== Trypanosoma cruzi Tc00.1047053509563.30 (Dynein assembly factor with WD repeat domains 1) [Q4D008] ==

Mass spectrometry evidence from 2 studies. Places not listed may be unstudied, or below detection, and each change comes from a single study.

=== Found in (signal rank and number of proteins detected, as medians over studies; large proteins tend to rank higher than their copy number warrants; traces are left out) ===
epimastigotes — no. 1100 of 7500 (1 study)
amastigotes — no. 980 of 4700 (1 study)
cultured cells (Trypanosoma cruzi with Rattus norvegicus) — no. 1000 of 3100 (1 study)
trypomastigotes — no. 1300 of 3400 (1 study)
cultured cells — no. 1900 of 3200 (1 study)

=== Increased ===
Trypanosoma cruzi Sylvio X10 metacyclic trypomastigotes purified from culture vs Trypanosoma cruzi Sylvio X10 epimastigotes from axenic culture; metacyclic trypomastigotes vs epimastigotes: 1.7× (n=4)
Trypanosoma cruzi Sylvio X10 amastigotes purified from infected H9-C2 cardiomyocyte cultures vs Trypanosoma cruzi Sylvio X10 epimastigotes from axenic culture; amastigotes vs epimastigotes: 3× (n=4)
Trypanosoma cruzi Sylvio X10 cell culture-derived trypomastigotes from infected H9-C2 cardiomyocyte cultures vs Trypanosoma cruzi Sylvio X10 epimastigotes from axenic culture; cell-derived trypomastigotes vs epimastigotes: 2.5× (n=4)